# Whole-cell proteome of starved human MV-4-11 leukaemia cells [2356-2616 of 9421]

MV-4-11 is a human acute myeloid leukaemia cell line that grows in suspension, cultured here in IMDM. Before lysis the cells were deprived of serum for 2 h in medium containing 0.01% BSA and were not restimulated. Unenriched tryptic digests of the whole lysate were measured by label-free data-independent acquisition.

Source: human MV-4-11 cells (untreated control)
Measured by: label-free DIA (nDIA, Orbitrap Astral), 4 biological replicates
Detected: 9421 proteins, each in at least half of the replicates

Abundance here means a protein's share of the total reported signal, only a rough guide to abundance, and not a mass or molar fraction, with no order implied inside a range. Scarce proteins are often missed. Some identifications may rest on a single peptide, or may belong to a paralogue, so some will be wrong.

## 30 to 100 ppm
Protein AATF (AATF) [Q9NY61]; ATP-binding cassette sub-family F member 3 (ABCF3) [Q9NUQ8]; Short/branched chain specific acyl-CoA dehydrogenase, mitochondrial (ACADSB) [P45954]; Acyl-coenzyme A thioesterase 1 (ACOT1) [Q86TX2]; Long-chain-fatty-acid--CoA ligase 1 (ACSL1) [P33121]; Adenosine deaminase (ADA) [P00813]; Acireductone dioxygenase (ADI1) [Q9BV57]; Protein ELYS (AHCTF1) [Q8WYP5]; Aflatoxin B1 aldehyde reductase member 4 (AKR7L) [Q8NHP1]; Anaphase-promoting complex subunit 7 (ANAPC7) [Q9UJX3]; AP-3 complex subunit beta-2 (AP3B2) [Q13367]; Brefeldin A-inhibited guanine nucleotide-exchange protein 1 (ARFGEF1) [Q9Y6D6]; Rho GTPase-activating protein 45 (ARHGAP45) [Q92619]; AT-rich interactive domain-containing protein 1A (ARID1A) [O14497]; Armadillo repeat-containing protein 1 (ARMC1) [Q9NVT9]; Armadillo repeat-containing protein 8 (ARMC8) [Q8IUR7]; Actin-related protein 2/3 complex subunit 1A (ARPC1A) [Q92747]; Beta-arrestin-1 (ARRB1) [P49407]; Set1/Ash2 histone methyltransferase complex subunit ASH2 (ASH2L) [Q9UBL3]; Renin receptor (ATP6AP2) [O75787]; V-type proton ATPase 116 kDa subunit a 1 (ATP6V0A1) [Q93050]; BRISC and BRCA1-A complex member 2 (BABAM2) [Q9NXR7]; BAG family molecular chaperone regulator 2 (BAG2) [O95816]; Biogenesis of lysosome-related organelles complex 1 subunit 1 (BLOC1S1) [P78537]; Vesicle transport protein SEC20 (BNIP1) [Q12981]; Bromodomain-containing protein 4 (BRD4) [O60885].
UPF0488 protein C8orf33 (C8orf33) [Q9H7E9]; UPF0598 protein C8orf82 (C8orf82) [Q6P1X6]; Chromobox protein homolog 1 (CBX1) [P83916]; Coiled-coil domain-containing protein 6 (CCDC6) [Q16204]; Copper chaperone for superoxide dismutase (CCS) [O14618]; CD2-associated protein (CD2AP) [Q9Y5K6]; CD81 antigen (CD81) [P60033]; Cyclin-dependent kinase 12 (CDK12) [Q9NYV4]; Cyclin-dependent kinase 16 (CDK16) [Q00536]; Centromere protein F (CENPF) [P49454]; Chromodomain-helicase-DNA-binding protein 1-like (CHD1L) [Q86WJ1]; Charged multivesicular body protein 2a (CHMP2A) [O43633]; Charged multivesicular body protein 7 (CHMP7) [Q8WUX9]; Probable cytosolic iron-sulfur protein assembly protein CIAO1 (CIAO1) [O76071]; N-acylneuraminate cytidylyltransferase (CMAS) [Q8NFW8]; CCR4-NOT transcription complex subunit 2 (CNOT2) [Q9NZN8]; CCR4-NOT transcription complex subunit 7 (CNOT7) [Q9UIV1]; Cytochrome c oxidase assembly factor 3 homolog, mitochondrial (COA3) [Q9Y2R0]; COMM domain-containing protein 3 (COMMD3) [Q9UBI1]; COMM domain-containing protein 4 (COMMD4) [Q9H0A8]; COP9 signalosome complex subunit 7a (COPS7A) [Q9UBW8]; COP9 signalosome complex subunit 7b (COPS7B) [Q9H9Q2]; Atypical kinase COQ8A, mitochondrial (COQ8A) [Q8NI60]; Cleavage and polyadenylation specificity factor subunit 2 (CPSF2) [Q9P2I0]; Cleavage and polyadenylation specificity factor subunit 4 (CPSF4) [O95639]; Cellular retinoic acid-binding protein 1 (CRABP1) [P29762].
RNA polymerase II subunit A C-terminal domain phosphatase (CTDP1) [Q9Y5B0]; RNA polymerase-associated protein CTR9 homolog (CTR9) [Q6PD62]; Cullin-2 (CUL2) [Q13617]; Cullin-5 (CUL5) [Q93034]; CWF19-like protein 1 (CWF19L1) [Q69YN2]; Lariat debranching enzyme (DBR1) [Q9UK59]; Deoxycytidylate deaminase (DCTD) [P32321]; ATP-dependent RNA helicase DDX24 (DDX24) [Q9GZR7]; Probable ATP-dependent RNA helicase DDX56 (DDX56) [Q9NY93]; ATP-dependent RNA helicase DHX8 (DHX8) [Q14562]; Death-inducer obliterator 1 (DIDO1) [Q9BTC0]; DnaJ homolog subfamily C member 2 (DNAJC2) [Q99543]; Early endosome antigen 1 (EEA1) [Q15075]; EARP and GARP complex-interacting protein 1 (EIPR1) [Q53HC9]; Echinoderm microtubule-associated protein-like 3 (EML3) [Q32P44]; Echinoderm microtubule-associated protein-like 6 (EML6) [Q6ZMW3]; Endoplasmic reticulum aminopeptidase 1 (ERAP1) [Q9NZ08]; 3'-5' exoribonuclease 1 (ERI1) [Q8IV48]; Exocyst complex component 3 (EXOC3) [O60645]; Protein FAM50A (FAM50A) [Q14320]; Fanconi anemia group I protein (FANCI) [Q9NVI1]; FK506-binding protein 15 (FKBP15) [Q5T1M5]; FAD synthase (FLAD1) [Q8NFF5]; Flotillin-2 (FLOT2) [Q14254]; FLYWCH-type zinc finger-containing protein 1 (FLYWCH1) [Q4VC44]; Ferritin heavy chain (FTH1) [P02794].
tRNA (cytidine(32)/guanosine(34)-2'-O)-methyltransferase (FTSJ1) [Q9UET6]; FUN14 domain-containing protein 2 (FUNDC2) [Q9BWH2]; Polypeptide N-acetylgalactosaminyltransferase 2 (GALNT2) [Q10471]; Golgi-specific brefeldin A-resistance guanine nucleotide exchange factor 1 (GBF1) [Q92538]; Gem-associated protein 5 (GEMIN5) [Q8TEQ6]; GH3 domain-containing protein (GHDC) [Q8N2G8]; GRB10-interacting GYF protein 2 (GIGYF2) [Q6Y7W6]; Alpha-galactosidase A (GLA) [P06280]; Glutamine synthetase (GLUL) [P15104]; GDP-mannose 4,6 dehydratase (GMDS) [O60547]; GEM-interacting protein (GMIP) [Q9P107]; Mannose-1-phosphate guanylyltransferase catalytic subunit beta (GMPPB) [Q9Y5P6]; Guanine nucleotide-binding protein subunit alpha-13 (GNA13) [Q14344]; Bifunctional UDP-N-acetylglucosamine 2-epimerase/N-acetylmannosamine kinase (GNE) [Q9Y223]; Golgin subfamily A member 2 (GOLGA2) [Q08379]; Golgi reassembly-stacking protein 2 (GORASP2) [Q9H8Y8]; G-patch domain and KOW motifs-containing protein (GPKOW) [Q92917]; G-rich sequence factor 1 (GRSF1) [Q12849]; Glutathione S-transferase Mu 3 (GSTM3) [P21266]; TFIIA-alpha and beta-like factor (GTF2A1L) [Q9UNN4]; Heme-binding protein 1 (HEBP1) [Q9NRV9]; Beta-hexosaminidase subunit alpha (HEXA) [P06865]; HLA class I histocompatibility antigen, C alpha chain (HLA-C) [P10321]; Heat shock 70 kDa protein 13 (HSPA13) [P48723]; Isoamyl acetate-hydrolyzing esterase 1 homolog (IAH1) [Q2TAA2]; Isocitrate dehydrogenase [NAD] subunit gamma, mitochondrial (IDH3G) [P51553].
Interferon-induced transmembrane protein 3 (IFITM3) [Q01628]; Inhibitor of nuclear factor kappa-B kinase-interacting protein (IKBIP) [Q70UQ0]; Scaffold protein ILK (ILK) [Q13418]; Pre-mRNA-splicing factor ISY1 homolog (ISY1) [Q9ULR0]; Transcription factor JunD (JUND) [P17535]; Voltage-gated potassium channel subunit beta-2 (KCNAB2) [Q13303]; Lysine-specific demethylase 3B (KDM3B) [Q7LBC6]; Kinesin-like protein KIFC1 (KIFC1) [Q9BW19]; Kinesin light chain 4 (KLC4) [Q9NSK0]; Importin subunit alpha-7 (KPNA6) [O60684]; Keratin, type II cytoskeletal 1 (KRT1) [P04264]; Serine beta-lactamase-like protein LACTB, mitochondrial (LACTB) [P83111]; LanC-like protein 2 (LANCL2) [Q9NS86]; Ribosomal biogenesis protein LAS1L (LAS1L) [Q9Y4W2]; Inner nuclear membrane protein Man1 (LEMD3) [Q9Y2U8]; LIM domain and actin-binding protein 1 (LIMA1) [Q9UHB6]; Lysophosphatidylcholine acyltransferase 2 (LPCAT2) [Q7L5N7]; Leukocyte-specific transcript 1 protein (LST1) [O00453]; Leukotriene C4 synthase (LTC4S) [Q16873]; Microtubule-actin cross-linking factor 1, isoforms 1/2/3/4/5 (MACF1) [Q9UPN3]; Alpha-mannosidase 2C1 (MAN2C1) [Q9NTJ4]; MAP7 domain-containing protein 1 (MAP7D1) [Q3KQU3]; Mitogen-activated protein kinase 15 (MAPK15) [Q8TD08]; Multiple coagulation factor deficiency protein 2 (MCFD2) [Q8NI22]; Calcium uniporter protein, mitochondrial (MCU) [Q8NE86]; Midasin (MDN1) [Q9NU22].
LRP chaperone MESD (MESD) [Q14696]; DNA-3-methyladenine glycosylase (MPG) [P29372]; Mannose-6-phosphate isomerase (MPI) [P34949]; Large ribosomal subunit protein uL10m (MRPL10) [Q7Z7H8]; Large ribosomal subunit protein uL16m (MRPL16) [Q9NX20]; Large ribosomal subunit protein bL20m (MRPL20) [Q9BYC9]; Large ribosomal subunit protein uL23m (MRPL23) [Q16540]; Large ribosomal subunit protein mL53 (MRPL53) [Q96EL3]; Small ribosomal subunit protein uS15m (MRPS15) [P82914]; Small ribosomal subunit protein mS25 (MRPS25) [P82663]; Small ribosomal subunit protein bS6m (MRPS6) [P82932]; Ribosome-recycling factor, mitochondrial (MRRF) [Q96E11]; Unconventional myosin-If (MYO1F) [O00160]; Neurochondrin (NCDN) [Q9UBB6]; Neutrophil cytosol factor 4 (NCF4) [Q15080]; Negative elongation factor E (NELFE) [P18615]; NFU1 iron-sulfur cluster scaffold homolog, mitochondrial (NFU1) [Q9UMS0]; Nuclear transcription factor Y subunit beta (NFYB) [P25208]; 60S ribosome subunit biogenesis protein NIP7 homolog (NIP7) [Q9Y221]; Nucleolar protein 14 (NOP14) [P78316]; 28S rRNA (cytosine-C(5))-methyltransferase (NSUN5) [Q96P11]; N-terminal Xaa-Pro-Lys N-methyltransferase 1 (NTMT1) [Q9BV86]; Oxidized purine nucleoside triphosphate hydrolase (NUDT1) [P36639]; Diphosphoinositol polyphosphate phosphohydrolase NUDT4B (NUDT4B) [A0A024RBG1]; Protein numb homolog (NUMB) [P49757]; Nucleoporin NUP188 (NUP188) [Q5SRE5].
Nucleoporin NUP35 (NUP35) [Q8NFH5]; Succinyl-CoA:3-ketoacid coenzyme A transferase 1, mitochondrial (OXCT1) [P55809]; Protein PAXX (PAXX) [Q9BUH6]; Protein polybromo-1 (PBRM1) [Q86U86]; Propionyl-CoA carboxylase beta chain, mitochondrial (PCCB) [P05166]; PCI domain-containing protein 2 (PCID2) [Q5JVF3]; PDZ and LIM domain protein 2 (PDLIM2) [Q96JY6]; Membrane-associated progesterone receptor component 1 (PGRMC1) [O00264]; Phosphatidylinositol 3-kinase catalytic subunit type 3 (PIK3C3) [Q8NEB9]; PITH domain-containing protein 1 (PITHD1) [Q9GZP4]; Phosphatidylinositol transfer protein alpha isoform (PITPNA) [Q00169]; Presequence protease, mitochondrial (PITRM1) [Q5JRX3]; Phospholipase A-2-activating protein (PLAA) [Q9Y263]; 1-phosphatidylinositol 4,5-bisphosphate phosphodiesterase beta-3 (PLCB3) [Q01970]; Pyridoxine-5'-phosphate oxidase (PNPO) [Q9NVS9]; DNA polymerase delta subunit 3 (POLD3) [Q15054]; DNA-directed RNA polymerase I subunit RPA49 (POLR1E) [Q9GZS1]; DNA-directed RNA polymerase I subunit RPA34 (POLR1G) [O15446]; Ribonuclease P protein subunit p20 (POP7) [O75817]; Peptidyl-prolyl cis-trans isomerase-like 1 (PPIL1) [Q9Y3C6]; Apoptosis-stimulating of p53 protein 1 (PPP1R13B) [Q96KQ4]; Phostensin (PPP1R18) [Q6NYC8]; Serine/threonine-protein phosphatase 6 regulatory subunit 3 (PPP6R3) [Q5H9R7]; 5'-AMP-activated protein kinase catalytic subunit alpha-1 (PRKAA1) [Q13131]; 5'-AMP-activated protein kinase subunit gamma-1 (PRKAG1) [P54619]; Interferon-inducible double-stranded RNA-dependent protein kinase activator A (PRKRA) [O75569].
Serine/threonine-protein kinase PRP4 homolog (PRP4K) [Q13523]; Phosphoribosyltransferase domain-containing protein 1 (PRTFDC1) [Q9NRG1]; PSME3-interacting protein (PSME3IP1) [Q9GZU8]; Proteasome assembly chaperone 2 (PSMG2) [Q969U7]; Pumilio homolog 3 (PUM3) [Q15397]; Transcriptional activator protein Pur-alpha (PURA) [Q00577]; Ras-related protein Rab-27B (RAB27B) [O00194]; Ras-related protein Rab-32 (RAB32) [Q13637]; Rab GTPase-binding effector protein 2 (RABEP2) [Q9H5N1]; Geranylgeranyl transferase type-2 subunit beta (RABGGTB) [P53611]; RAF proto-oncogene serine/threonine-protein kinase (RAF1) [P04049]; Retinoblastoma-associated protein (RB1) [P06400]; RNA-binding protein 15 (RBM15) [Q96T37]; RNA-binding protein 27 (RBM27) [Q9P2N5]; RNA-binding protein 34 (RBM34) [P42696]; RNA 3'-terminal phosphate cyclase-like protein (RCL1) [Q9Y2P8]; Reticulocalbin-2 (RCN2) [Q14257]; Retinol dehydrogenase 11 (RDH11) [Q8TC12]; 2-iminobutanoate/2-iminopropanoate deaminase (RIDA) [P52758]; Ribosome production factor 1 (RPF1) [Q9H9Y2]; Ras-related GTP-binding protein D (RRAGD) [Q9NQL2]; RNA 3'-terminal phosphate cyclase (RTCA) [O00442]; Protein SAAL1 (SAAL1) [Q96ER3]; U4/U6.U5 tri-snRNP-associated protein 1 (SART1) [O43290]; Protein strawberry notch homolog 1 (SBNO1) [A3KN83]; SR-related and CTD-associated factor 4 (SCAF4) [O95104].
Stearoyl-CoA desaturase (SCD) [O00767]; Protein SCO1 homolog, mitochondrial (SCO1) [O75880]; Protein transport protein Sec61 subunit gamma (SEC61G) [P60059]; Nucleoporin SEH1 (SEH1L) [Q96EE3]; Actin-histidine N-methyltransferase (SETD3) [Q86TU7]; Endophilin-B1 (SH3GLB1) [Q9Y371]; Mitochondrial thiamine pyrophosphate carrier (SLC25A19) [Q9HC21]; Cystine/glutamate transporter (SLC7A11) [Q9UPY5]; Mothers against decapentaplegic homolog 3 (SMAD3) [P84022]; SWI/SNF complex subunit SMARCC2 (SMARCC2) [Q8TAQ2]; Synaptosomal-associated protein 23 (SNAP23) [O00161]; Synaptosomal-associated protein 29 (SNAP29) [O95721]; SNARE-associated protein Snapin (SNAPIN) [O95295]; Nuclear body protein SP140-like protein (SP140L) [Q9H930]; C-Jun-amino-terminal kinase-interacting protein 4 (SPAG9) [O60271]; 28S rRNA (uridine-N(3))-methyltransferase (SPOUT1) [Q5T280]; Serine palmitoyltransferase 1 (SPTLC1) [O15269]; Steroid receptor RNA activator 1 (SRA1) [Q9HD15]; Translocon-associated protein subunit gamma (SSR3) [Q9UNL2]; Signal transducer and activator of transcription 6 (STAT6) [P42226]; Transcription elongation factor SPT6 (SUPT6H) [Q7KZ85]; Surfeit locus protein 1 (SURF1) [Q15526]; Tax1-binding protein 3 (TAX1BP3) [O14907]; TBC1 domain family member 9B (TBC1D9B) [Q66K14]; Testis-expressed protein 10 (TEX10) [Q9NXF1]; Thymocyte nuclear protein 1 (THYN1) [Q9P016].
Mitochondrial import inner membrane translocase subunit Tim9 (TIMM9) [Q9Y5J7]; Transducin-like enhancer protein 3 (TLE3) [Q04726]; Porimin (TMEM123) [Q8N131]; Dolichyl-diphosphooligosaccharide--protein glycosyltransferase subunit TMEM258 (TMEM258) [P61165]; Thiol S-methyltransferase TMT1A (TMT1A) [Q9H8H3]; Thioredoxin-related transmembrane protein 4 (TMX4) [Q9H1E5]; Tropomyosin alpha-1 chain (TPM1) [P09493]; Trafficking protein particle complex subunit 5 (TRAPPC5) [Q8IUR0]; Tripartite motif-containing protein 16 (TRIM16) [O95361]; E3 ubiquitin-protein ligase TRIP12 (TRIP12) [Q14669]; Gamma-tubulin complex component 2 (TUBGCP2) [Q9BSJ2]; Gamma-tubulin complex component 3 (TUBGCP3) [Q96CW5]; Ubiquitin-protein ligase E3C (UBE3C) [Q15386]; UBX domain-containing protein 4 (UBXN4) [Q92575]; Regulator of nonsense transcripts 2 (UPF2) [Q9HAU5]; Cytochrome b-c1 complex subunit 6, mitochondrial (UQCRH) [P07919]; U3 small nucleolar RNA-associated protein 4 homolog (UTP4) [Q969X6]; Vesicle-associated membrane protein-associated protein B/C (VAPB) [O95292]; Intermembrane lipid transfer protein VPS13C (VPS13C) [Q709C8]; Vacuolar protein sorting-associated protein 18 homolog (VPS18) [Q9P253]; Putative WAS protein family homolog 3 (WASH3P/WASH2P) [C4AMC7]; WD repeat-containing protein 18 (WDR18) [Q9BV38]; WD repeat-containing protein 26 (WDR26) [Q9H7D7]; YLP motif-containing protein 1 (YLPM1) [P49750]; Zinc finger CCHC domain-containing protein 3 (ZCCHC3) [Q9NUD5]; Zinc finger protein 638 (ZNF638) [Q14966].
Zinc finger protein 706 (ZNF706) [Q9Y5V0].